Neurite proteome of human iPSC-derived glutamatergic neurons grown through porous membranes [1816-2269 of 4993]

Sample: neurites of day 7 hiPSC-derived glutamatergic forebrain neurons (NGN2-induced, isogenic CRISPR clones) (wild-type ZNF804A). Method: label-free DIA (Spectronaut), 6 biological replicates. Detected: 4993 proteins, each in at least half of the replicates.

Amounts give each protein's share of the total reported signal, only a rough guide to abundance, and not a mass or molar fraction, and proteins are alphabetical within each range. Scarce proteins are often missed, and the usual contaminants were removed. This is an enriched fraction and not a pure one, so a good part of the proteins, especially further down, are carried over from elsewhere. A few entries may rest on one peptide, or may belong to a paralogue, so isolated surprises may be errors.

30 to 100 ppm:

| Gene | Description |
| --- | --- |
| ABHD10 | Palmitoyl-protein thioesterase ABHD10, mitochondrial |
| ABR | Active breakpoint cluster region-related protein |
| ACADSB | Short/branched chain specific acyl-CoA dehydrogenase, mitochondrial |
| ACOT13 | Acyl-coenzyme A thioesterase 13 |
| ACSL1 | Long-chain-fatty-acid--CoA ligase 1 |
| ACSL4 | Long-chain-fatty-acid--CoA ligase 4 |
| ACTN2 | Alpha-actinin-2 |
| ACTR10 | Actin-related protein 10 |
| ACTR1B | Beta-centractin |
| ADAM10 | Disintegrin and metalloproteinase domain-containing protein 10 |
| ADAM22 | Disintegrin and metalloproteinase domain-containing protein 22 |
| ADAM23 | Disintegrin and metalloproteinase domain-containing protein 23 |
| ADAR | Double-stranded RNA-specific adenosine deaminase |
| ADK | Adenosine kinase |
| ADO | 2-aminoethanethiol dioxygenase |
| AGAP1 | Arf-GAP with GTPase, ANK repeat and PH domain-containing protein 1 |
| AGRN | Agrin |
| AHCYL2 | Adenosylhomocysteinase 3 |
| ALDH3A2 | Aldehyde dehydrogenase family 3 member A2 |
| ALDH6A1 | Methylmalonate-semialdehyde/malonate-semialdehyde dehydrogenase [acylating], mitochondrial |
| AMPD2 | AMP deaminase 2 |
| ANK3 | Ankyrin-3 |
| ANKFY1 | Rabankyrin-5 |
| ANKS1A | Ankyrin repeat and SAM domain-containing protein 1A |
| APPL1 | DCC-interacting protein 13-alpha |
| ARF5 | ADP-ribosylation factor 5 |
| ARFGAP2 | ADP-ribosylation factor GTPase-activating protein 2 |
| ARFGEF1 | Brefeldin A-inhibited guanine nucleotide-exchange protein 1 |
| ARFIP1 | Arfaptin-1 |
| ARG2 | Arginase-2, mitochondrial |
| ARHGAP17 | Rho GTPase-activating protein 17 |
| ARHGAP21 | Rho GTPase-activating protein 21 |
| ARHGAP35 | Rho GTPase-activating protein 35 |
| ARHGAP40/HS3ST6/HS3ST3B1/… | Rho GTPase-activating protein 40 |
| ARID1A | AT-rich interactive domain-containing protein 1A |
| ARID3A | AT-rich interactive domain-containing protein 3A |
| ARID3B | AT-rich interactive domain-containing protein 3B |
| ARMC1 | Armadillo repeat-containing protein 1 |
| ARMT1 | Damage-control phosphatase ARMT1 |
| ARVCF | Splicing regulator ARVCF |
| ATP8A2 | Phospholipid-transporting ATPase IB |
| ATP9A | Probable phospholipid-transporting ATPase IIA |
| ATXN7L3B | Ataxin-7-like protein 3B |
| AUH | Methylglutaconyl-CoA hydratase, mitochondrial |
| BAALC | Brain and acute leukemia cytoplasmic protein |
| BANF1 | Barrier-to-autointegration factor |
| BNIP3L/BNIP3 | BCL2/adenovirus E1B 19 kDa protein-interacting protein 3-like |
| BPHL | Serine hydrolase BPHL |
| BPNT2 | Golgi-resident adenosine 3',5'-bisphosphate 3'-phosphatase |
| C11orf54 | Ester hydrolase C11orf54 |
| CAMKK2 | Calcium/calmodulin-dependent protein kinase kinase 2 |
| CAPN5 | Calpain-5 |
| CBX5 | Chromobox protein homolog 5 |
| CCNYL1 | Cyclin-Y-like protein 1 |
| CD276 | CD276 antigen |
| CD99L2 | CD99 antigen-like protein 2 |
| CDC34 | Ubiquitin-conjugating enzyme E2 R1 |
| CDC5L | Cell division cycle 5-like protein |
| CDIPT | CDP-diacylglycerol--inositol 3-phosphatidyltransferase |
| CDK11B | Cyclin-dependent kinase 11B |
| CEP41 | Centrosomal protein of 41 kDa |
| CFDP1 | Craniofacial development protein 1 |
| CHAMP1 | Chromosome alignment-maintaining phosphoprotein 1 |
| CHD4 | Chromodomain-helicase-DNA-binding protein 4 |
| CHMP4B | Charged multivesicular body protein 4b |
| CHN1 | N-chimaerin |
| CIAO2B | Cytosolic iron-sulfur assembly component 2B |
| CLCN6 | H(+)/Cl(-) exchange transporter 6 |
| CLPP | ATP-dependent Clp protease proteolytic subunit, mitochondrial |
| CLTA | Clathrin light chain A |
| CNIH4 | Protein cornichon homolog 4 |
| CNOT3 | CCR4-NOT transcription complex subunit 3 |
| CNP | 2',3'-cyclic-nucleotide 3'-phosphodiesterase |
| CNPY3 | Protein canopy homolog 3 |
| COL6A1 | Collagen alpha-1(VI) chain |
| COLGALT1 | Procollagen galactosyltransferase 1 |
| COQ8A | Atypical kinase COQ8A, mitochondrial |
| CORO2B | Coronin-2B |
| CPD | Carboxypeptidase D |
| CPSF3 | Cleavage and polyadenylation specificity factor subunit 3 |
| CPT2 | Carnitine O-palmitoyltransferase 2, mitochondrial |
| CRYZL1 | Quinone oxidoreductase-like protein 1 |
| CSNK2A2 | Casein kinase II subunit alpha' |
| CSTF1 | Cleavage stimulation factor subunit 1 |
| CSTF3 | Cleavage stimulation factor subunit 3 |
| CTSB | Cathepsin B |
| CTTNBP2NL | CTTNBP2 N-terminal-like protein |
| CUL4B | Cullin-4B |
| CYB5A | Cytochrome b5 |
| CYC1 | Cytochrome c1, heme protein, mitochondrial |
| CZIB | CXXC motif containing zinc binding protein |
| DACH1 | Dachshund homolog 1 |
| DAD1 | Dolichyl-diphosphooligosaccharide--protein glycosyltransferase subunit DAD1 |
| DAP3 | Small ribosomal subunit protein mS29 |
| DAPK1 | Death-associated protein kinase 1 |
| DAZAP1 | DAZ-associated protein 1 |
| DCAF7 | DDB1- and CUL4-associated factor 7 |
| DCHS1 | Protocadherin-16 |
| DDHD2 | Triacylglycerol hydrolase DDHD2 |
| DDT | D-dopachrome decarboxylase |
| DDX23 | Probable ATP-dependent RNA helicase DDX23 |
| DDX54 | ATP-dependent RNA helicase DDX54 |
| DEK | Protein DEK |
| DERL1 | Derlin-1 |
| DES | Desmin |
| DHX16 | Pre-mRNA-splicing factor ATP-dependent RNA helicase DHX16 |
| DIP2B | Disco-interacting protein 2 homolog B |
| DIS3 | Exosome complex exonuclease RRP44 |
| DIS3L2 | DIS3-like exonuclease 2 |
| DNAJC11 | DnaJ homolog subfamily C member 11 |
| DNAJC9 | DnaJ homolog subfamily C member 9 |
| DNMBP | Dynamin-binding protein |
| DST | Dystonin |
| DTYMK | Thymidylate kinase |
| DVL3 | Segment polarity protein dishevelled homolog DVL-3 |
| DYNLT1 | Dynein light chain Tctex-type 1 |
| EBP | 3-beta-hydroxysteroid-Delta(8),Delta(7)-isomerase |
| ECHDC1 | Ethylmalonyl-CoA decarboxylase |
| ECI1 | Enoyl-CoA delta isomerase 1, mitochondrial |
| EEA1 | Early endosome antigen 1 |
| EIF2B3 | Translation initiation factor eIF2B subunit gamma |
| EIF2B5 | Translation initiation factor eIF2B subunit epsilon |
| EIF3M | Eukaryotic translation initiation factor 3 subunit M |
| EIF4G3 | Eukaryotic translation initiation factor 4 gamma 3 |
| EIPR1 | EARP and GARP complex-interacting protein 1 |
| ELOC | Elongin-C |
| ELP1 | Elongator complex protein 1 |
| EMC2 | ER membrane protein complex subunit 2 |
| EMC8 | ER membrane protein complex subunit 8 |
| EML1 | Echinoderm microtubule-associated protein-like 1 |
| ENDOD1 | Endonuclease domain-containing 1 protein |
| ENO3 | Beta-enolase |
| EPB41L1 | Band 4.1-like protein 1 |
| EPN1 | Epsin-1 |
| ERGIC1 | Endoplasmic reticulum-Golgi intermediate compartment protein 1 |
| ESYT2 | Extended synaptotagmin-2 |
| EXOC2 | Exocyst complex component 2 |
| EXOC3 | Exocyst complex component 3 |
| EXOC5 | Exocyst complex component 5 |
| EXOC6B | Exocyst complex component 6B |
| EXOC8 | Exocyst complex component 8 |
| FAHD2A | Oxaloacetate tautomerase FAHD2A, mitochondrial |
| FAM114A2 | Protein FAM114A2 |
| FAM177A1 | Protein FAM177A1 |
| FAM76B | Protein FAM76B |
| FIP1L1 | Pre-mRNA 3'-end-processing factor FIP1 |
| FKBP9 | Peptidyl-prolyl cis-trans isomerase FKBP9 |
| FXYD6 | FXYD domain-containing ion transport regulator 6 |
| GALK1 | Galactokinase |
| GATD1 | Glutamine amidotransferase-like class 1 domain-containing protein 1 |
| GCDH | Glutaryl-CoA dehydrogenase, mitochondrial |
| GDPD1 | Lysophospholipase D GDPD1 |
| GET4 | Golgi to ER traffic protein 4 homolog |
| GFM1 | Elongation factor G, mitochondrial |
| GFUS | GDP-L-fucose synthase |
| GHITM | Growth hormone-inducible transmembrane protein |
| GIT1 | ARF GTPase-activating protein GIT1 |
| GLDC | Glycine dehydrogenase (decarboxylating), mitochondrial |
| GLIPR2 | Golgi-associated plant pathogenesis-related protein 1 |
| GLRX | Glutaredoxin-1 |
| GMIP | GEM-interacting protein |
| GOLGA3 | Golgin subfamily A member 3 |
| GOLGB1 | Golgin subfamily B member 1 |
| GOLPH3 | Golgi phosphoprotein 3 |
| GORASP2 | Golgi reassembly-stacking protein 2 |
| GPCPD1 | Glycerophosphocholine phosphodiesterase GPCPD1 |
| GPM6A | Neuronal membrane glycoprotein M6-a |
| GPM6B | Neuronal membrane glycoprotein M6-b |
| GSPT2 | Eukaryotic peptide chain release factor GTP-binding subunit ERF3B |
| GSTZ1 | Maleylacetoacetate isomerase |
| H2AC21 | Histone H2A type 2-B |
| HARS2 | Histidine--tRNA ligase, mitochondrial |
| HBS1L | HBS1-like protein |
| HDDC2 | 5'-deoxynucleotidase HDDC2 |
| HDGFL2 | Hepatoma-derived growth factor-related protein 2 |
| HDHD2 | Haloacid dehalogenase-like hydrolase domain-containing protein 2 |
| HDHD5 | Haloacid dehalogenase-like hydrolase domain-containing 5 |
| HIKESHI | Protein Hikeshi |
| HRC | Sarcoplasmic reticulum histidine-rich calcium-binding protein |
| HSP90AA4P | Putative heat shock protein HSP 90-alpha A4 |
| HSPA13 | Heat shock 70 kDa protein 13 |
| HSPA4L | Heat shock 70 kDa protein 4L |
| HSPBP1 | Hsp70-binding protein 1 |
| IGDCC3 | Immunoglobulin superfamily DCC subclass member 3 |
| IGF2R | Cation-independent mannose-6-phosphate receptor |
| IQGAP1 | Ras GTPase-activating-like protein IQGAP1 |
| IQSEC1 | IQ motif and SEC7 domain-containing protein 1 |
| IRF2BP2 | Interferon regulatory factor 2-binding protein 2 |
| ISYNA1 | Inositol-3-phosphate synthase 1 |
| ITFG1 | T-cell immunomodulatory protein |
| ITPA | Inosine triphosphate pyrophosphatase |
| KATNAL1 | Katanin p60 ATPase-containing subunit A-like 1 |
| KATNB1 | Katanin p80 WD40 repeat-containing subunit B1 |
| KDM1A | Lysine-specific histone demethylase 1A |
| KIDINS220 | Kinase D-interacting substrate of 220 kDa |
| KIF21B | Kinesin-like protein KIF21B |
| KIFBP | KIF-binding protein |
| KPNA6 | Importin subunit alpha-7 |
| KRAS | KRAS proto-oncogene, GTPase |
| LAMC1 | Laminin subunit gamma-1 |
| LAMTOR3 | Ragulator complex protein LAMTOR3 |
| LBR | Delta(14)-sterol reductase LBR |
| LDLR | Low-density lipoprotein receptor |
| LIPA | Lysosomal acid lipase/cholesteryl ester hydrolase |
| LMNA | Prelamin-A/C |
| LRRC57 | Leucine-rich repeat-containing protein 57 |
| LRSAM1 | E3 ubiquitin-protein ligase LRSAM1 |
| LSM6 | U6 snRNA-associated Sm-like protein LSm6 |
| LUC7L2 | Putative RNA-binding protein Luc7-like 2 |
| LZIC | Protein LZIC |
| MAP2K4 | Dual specificity mitogen-activated protein kinase kinase 4 |
| MB21D2 | Nucleotidyltransferase MB21D2 |
| METAP1 | Methionine aminopeptidase 1 |
| METAP2 | Methionine aminopeptidase 2 |
| MEX3D | RNA-binding protein MEX3D |
| MINDY3 | Ubiquitin carboxyl-terminal hydrolase MINDY-3 |
| MMAB | Corrinoid adenosyltransferase MMAB |
| MMUT | Methylmalonyl-CoA mutase, mitochondrial |
| MOB1B/MOB1A | MOB kinase activator 1B |
| MPST | 3-mercaptopyruvate sulfurtransferase |
| MPZL1 | Myelin protein zero-like protein 1 |
| MRPL24 | Large ribosomal subunit protein uL24m |
| MRPL45 | Large ribosomal subunit protein mL45 |
| MRPS22 | Small ribosomal subunit protein mS22 |
| MRPS28 | Small ribosomal subunit protein bS1m |
| MRPS31 | Small ribosomal subunit protein mS31 |
| MSH2 | DNA mismatch repair protein Msh2 |
| MT-ATP6 | ATP synthase F(0) complex subunit a |
| MTAP | S-methyl-5'-thioadenosine phosphorylase |
| MTCH1 | Mitochondrial carrier homolog 1 |
| MTHFD1L | Monofunctional C1-tetrahydrofolate synthase, mitochondrial |
| MVK | Mevalonate kinase |
| MYCBP2 | E3 ubiquitin-protein ligase MYCBP2 |
| NAA10 | N-alpha-acetyltransferase 10 |
| NAA50 | N-alpha-acetyltransferase 50 |
| NACAD | NAC-alpha domain-containing protein 1 |
| NCBP3 | Nuclear cap-binding protein subunit 3 |
| NCK1 | SH2/SH3 adapter protein NCK1 |
| NCOA5 | Nuclear receptor coactivator 5 |
| NDUFA11 | NADH dehydrogenase [ubiquinone] 1 alpha subcomplex subunit 11 |
| NDUFA4 | Cytochrome c oxidase subunit NDUFA4 |
| NDUFA5 | NADH dehydrogenase [ubiquinone] 1 alpha subcomplex subunit 5 |
| NDUFAF3 | NADH dehydrogenase [ubiquinone] 1 alpha subcomplex assembly factor 3 |
| NDUFB8 | NADH dehydrogenase [ubiquinone] 1 beta subcomplex subunit 8, mitochondrial |
| NDUFV2 | NADH dehydrogenase [ubiquinone] flavoprotein 2, mitochondrial |
| NECTIN2 | Nectin-2 |
| NHLRC2 | NHL repeat-containing protein 2 |
| NIPSNAP3A | Protein NipSnap homolog 3A |
| NIT2 | Omega-amidase NIT2 |
| NOLC1 | Nucleolar and coiled-body phosphoprotein 1 |
| NOP58 | Nucleolar protein 58 |
| NPTN | Neuroplastin |
| NRBP2 | Nuclear receptor-binding protein 2 |
| NRXN2 | Neurexin-2 |
| NSUN2 | RNA cytosine C(5)-methyltransferase NSUN2 |
| NUP133 | Nuclear pore complex protein Nup133 |
| NUP205 | Nuclear pore complex protein Nup205 |
| NUP214 | Nuclear pore complex protein Nup214 |
| NUP54 | Nucleoporin p54 |
| NUP98 | Nuclear pore complex protein Nup98-Nup96 |
| OPTN | Optineurin |
| OXA1L | Mitochondrial inner membrane protein OXA1L |
| PAAF1 | Proteasomal ATPase-associated factor 1 |
| PACS1 | Phosphofurin acidic cluster sorting protein 1 |
| PCBP3 | Poly(rC)-binding protein 3 |
| PCCB | Propionyl-CoA carboxylase beta chain, mitochondrial |
| PCDH11X/PCDH11Y | Protocadherin-11 X-linked |
| PCSK1N | ProSAAS |
| PDCD6 | Programmed cell death protein 6 |
| PDCL3 | Phosducin-like protein 3 |
| PDHX | Pyruvate dehydrogenase protein X component, mitochondrial |
| PEF1 | Peflin |
| PEG10 | Retrotransposon-derived protein PEG10 |
| PELP1 | Proline-, glutamic acid- and leucine-rich protein 1 |
| PFDN1 | Prefoldin subunit 1 |
| PFDN6 | Prefoldin subunit 6 |
| PGM1 | Phosphoglucomutase-1 |
| PGM2 | Phosphopentomutase |
| PHF6 | PHD finger protein 6 |
| PI4KA | Phosphatidylinositol 4-kinase alpha |
| PIK3C2B | Phosphatidylinositol 4-phosphate 3-kinase C2 domain-containing subunit beta |
| PIN4 | Peptidyl-prolyl cis-trans isomerase NIMA-interacting 4 |
| PIP4K2C | Phosphatidylinositol 5-phosphate 4-kinase type-2 gamma |
| PITPNA | Phosphatidylinositol transfer protein alpha isoform |
| PLCL1 | Inactive phospholipase C-like protein 1 |
| PLCL2 | Inactive phospholipase C-like protein 2 |
| PLEKHA6 | Pleckstrin homology domain-containing family A member 6 |
| PLPPR3 | Phospholipid phosphatase-related protein type 3 |
| PNPT1 | Polyribonucleotide nucleotidyltransferase 1, mitochondrial |
| POLR2B | DNA-directed RNA polymerase II subunit RPB2 |
| PPIH | Peptidyl-prolyl cis-trans isomerase H |
| PPIP5K2 | Inositol hexakisphosphate and diphosphoinositol-pentakisphosphate kinase 2 |
| PPM1F | Protein phosphatase 1F |
| PPP2R1B | Serine/threonine-protein phosphatase 2A 65 kDa regulatory subunit A beta isoform |
| PPP2R5C | Serine/threonine-protein phosphatase 2A 56 kDa regulatory subunit gamma isoform |
| PPP3R1 | Calcineurin subunit B type 1 |
| PPP4R1 | Serine/threonine-protein phosphatase 4 regulatory subunit 1 |
| PPP6R2 | Serine/threonine-protein phosphatase 6 regulatory subunit 2 |
| PPP6R3 | Serine/threonine-protein phosphatase 6 regulatory subunit 3 |
| PRKAR1A | cAMP-dependent protein kinase type I-alpha regulatory subunit |
| PRKAR2B | cAMP-dependent protein kinase type II-beta regulatory subunit |
| PRPSAP2 | Phosphoribosyl pyrophosphate synthase-associated protein 2 |
| PRRC1 | Protein PRRC1 |
| PSMD10 | 26S proteasome non-ATPase regulatory subunit 10 |
| PSME2 | Proteasome activator complex subunit 2 |
| PSME4 | Proteasome activator complex subunit 4 |
| PTCD3 | Small ribosomal subunit protein mS39 |
| PTGR1 | Prostaglandin reductase 1 |
| PTPRD | Receptor-type tyrosine-protein phosphatase delta |
| PUM1 | Pumilio homolog 1 |
| PYCR1 | Pyrroline-5-carboxylate reductase 1, mitochondrial |
| PYM1 | Partner of Y14 and mago |
| RAB2B | Ras-related protein Rab-2B |
| RAB35 | Ras-related protein Rab-35 |
| RAB3D | Ras-related protein Rab-3D |
| RAB3GAP1 | Rab3 GTPase-activating protein catalytic subunit |
| RAB4B | Ras-related protein Rab-4B |
| RAB8B | Ras-related protein Rab-8B |
| RABEP1 | Rab GTPase-binding effector protein 1 |
| RABEPK | Rab9 effector protein with kelch motifs |
| RABGAP1 | Rab GTPase-activating protein 1 |
| RABGGTB | Geranylgeranyl transferase type-2 subunit beta |
| RAD50 | DNA repair protein RAD50 |
| RAE1 | mRNA export factor RAE1 |
| RALB | Ras-related protein Ral-B |
| RANBP6 | Ran-binding protein 6 |
| RBM17 | Splicing factor 45 |
| RBM3 | RNA-binding protein 3 |
| RCC1 | Regulator of chromosome condensation |
| RELCH | RAB11-binding protein RELCH |
| RETREG2 | Reticulophagy regulator 2 |
| RETREG3 | Reticulophagy regulator 3 |
| REXO2 | Oligoribonuclease, mitochondrial |
| RGS10 | Regulator of G-protein signaling 10 |
| RHOA | Transforming protein RhoA |
| RHOT1 | Mitochondrial Rho GTPase 1 |
| RHOT2 | Mitochondrial Rho GTPase 2 |
| RIPOR1 | Rho family-interacting cell polarization regulator 1 |
| RMDN1 | Regulator of microtubule dynamics protein 1 |
| RNF2 | E3 ubiquitin-protein ligase RING2 |
| RNF214 | RING finger protein 214 |
| ROCK1 | Rho-associated protein kinase 1 |
| RPL30 | Large ribosomal subunit protein eL30 |
| RPLP1 | Large ribosomal subunit protein P1 |
| RPS17 | Small ribosomal subunit protein eS17 |
| RRAGC | Ras-related GTP-binding protein C |
| RRBP1 | Ribosome-binding protein 1 |
| RSU1 | Ras suppressor protein 1 |
| S100A13 | Protein S100-A13 |
| SAMM50 | Sorting and assembly machinery component 50 homolog |
| SCAMP1 | Secretory carrier-associated membrane protein 1 |
| SCAMP3 | Secretory carrier-associated membrane protein 3 |
| SCD | Stearoyl-CoA desaturase |
| SCPEP1 | Retinoid-inducible serine carboxypeptidase |
| SEC16A | Protein transport protein Sec16A |
| SEC24A | Protein transport protein Sec24A |
| SEMA4D | Semaphorin-4D |
| SEPTIN5 | Septin-5 |
| SEZ6L2 | Seizure 6-like protein 2 |
| SF3B6 | Splicing factor 3B subunit 6 |
| SGPL1 | Sphingosine-1-phosphate lyase 1 |
| SHPRH | E3 ubiquitin-protein ligase SHPRH |
| SIK3 | Serine/threonine-protein kinase SIK3 |
| SIPA1L3 | Signal-induced proliferation-associated 1-like protein 3 |
| SIRT2 | NAD-dependent protein deacetylase sirtuin-2 |
| SKIC2 | Superkiller complex protein 2 |
| SKIC8 | Superkiller complex protein 8 |
| SLC17A6 | Vesicular glutamate transporter 2 |
| SLC2A3 | Solute carrier family 2, facilitated glucose transporter member 3 |
| SMAP2 | Stromal membrane-associated protein 2 |
| SMARCA4 | SWI/SNF-related matrix-associated actin-dependent regulator of chromatin subfamily A member 4 |
| SMARCD1 | SWI/SNF-related matrix-associated actin-dependent regulator of chromatin subfamily D member 1 |
| SMARCE1 | SWI/SNF-related matrix-associated actin-dependent regulator of chromatin subfamily E member 1 |
| SMU1 | WD40 repeat-containing protein SMU1 |
| SNCA | Alpha-synuclein |
| SNF8 | Vacuolar-sorting protein SNF8 |
| SOD2 | Superoxide dismutase [Mn], mitochondrial |
| SORBS1 | Sorbin and SH3 domain-containing protein 1 |
| SORBS2 | Sorbin and SH3 domain-containing protein 2 |
| SPAST | Spastin |
| SPECC1L | Cytospin-A |
| SPNS1 | Protein spinster homolog 1 |
| SRC | Proto-oncogene tyrosine-protein kinase Src |
| SRGAP1 | SLIT-ROBO Rho GTPase-activating protein 1 |
| SRP72 | Signal recognition particle subunit SRP72 |
| SRPK2 | SRSF protein kinase 2 |
| SRR | Serine racemase |
| SSR4 | Translocon-associated protein subunit delta |
| STARD3NL | STARD3 N-terminal-like protein |
| STK39 | STE20/SPS1-related proline-alanine-rich protein kinase |
| STRN | Striatin |
| SUCLG1 | Succinate--CoA ligase [ADP/GDP-forming] subunit alpha, mitochondrial |
| SUGP2 | SURP and G-patch domain-containing protein 2 |
| SVIP | Small VCP/p97-interacting protein |
| SYNGR1 | Synaptogyrin-1 |
| TECR | Very-long-chain enoyl-CoA reductase |
| TESMIN | Tesmin |
| TFAM | Transcription factor A, mitochondrial |
| TGFBR1 | TGF-beta receptor type-1 |
| TGFBRAP1 | Transforming growth factor-beta receptor-associated protein 1 |
| THOP1 | Thimet oligopeptidase |
| THSD7A | Thrombospondin type-1 domain-containing protein 7A |
| TIA1 | Cytotoxic granule associated RNA binding protein TIA1 |
| TIMM13 | Mitochondrial import inner membrane translocase subunit Tim13 |
| TM9SF2 | Transmembrane 9 superfamily member 2 |
| TM9SF3 | Transmembrane 9 superfamily member 3 |
| TMED10 | Transmembrane emp24 domain-containing protein 10 |
| TMEM35A | Novel acetylcholine receptor chaperone |
| TMEM63B | CSC1-like protein 2 |
| TMEM70 | Transmembrane protein 70, mitochondrial |
| TMOD3 | Tropomodulin-3 |
| TMPRSS9 | Transmembrane protease serine 9 |
| TMX3 | Protein disulfide-isomerase TMX3 |
| TMX4 | Thioredoxin-related transmembrane protein 4 |
| TNPO2 | Transportin-2 |
| TOM1 | Target of Myb1 membrane trafficking protein |
| TOP2B | DNA topoisomerase 2-beta |
| TPP1 | Tripeptidyl-peptidase 1 |
| TPR | Nucleoprotein TPR |
| TRAPPC3 | Trafficking protein particle complex subunit 3 |
| TRIO | Triple functional domain protein |
| TRUB1 | Pseudouridylate synthase TRUB1 |
| TSC22D1 | TSC22 domain family protein 1 |
| TSC22D2 | TSC22 domain family protein 2 |
| TSNAX | Translin-associated protein X |
| U2AF1 | Splicing factor U2AF 35 kDa subunit |
| UBE2O | (E3-independent) E2 ubiquitin-conjugating enzyme |
| UBE2Z | Ubiquitin-conjugating enzyme E2 Z |
| UBE4B | Ubiquitin conjugation factor E4 B |
| UBTF | Nucleolar transcription factor 1 |
| UBXN7 | UBX domain-containing protein 7 |
| UNC13B | Protein unc-13 homolog B |
| UNC5C | Netrin receptor UNC5C |
| UROD | Uroporphyrinogen decarboxylase |
| VAV2 | Guanine nucleotide exchange factor VAV2 |
| VAV3 | Guanine nucleotide exchange factor VAV3 |
| VPS11 | Vacuolar protein sorting-associated protein 11 homolog |
| VPS16 | Vacuolar protein sorting-associated protein 16 homolog |
| VPS28 | Vacuolar protein sorting-associated protein 28 homolog |
| VPS45 | Vacuolar protein sorting-associated protein 45 |
| WASHC2C | WASH complex subunit 2C |
| WDFY3 | WD repeat and FYVE domain-containing protein 3 |
| WDR37 | WD repeat-containing protein 37 |
| WDR7 | WD repeat-containing protein 7 |
| WDR91 | WD repeat-containing protein 91 |
| WIPI1 | WD repeat domain phosphoinositide-interacting protein 1 |
| WIPI2 | WD repeat domain phosphoinositide-interacting protein 2 |
| XKR7 | XK-related protein 7 |
| YIF1A | Protein YIF1A |
| YIF1B | Protein YIF1B |
| ZNF326 | DBIRD complex subunit ZNF326 |
| ZNF768 | Zinc finger protein 768 |
| ZP1 | Zona pellucida sperm-binding protein 1 |
| ZPR1 | Zinc finger protein ZPR1 |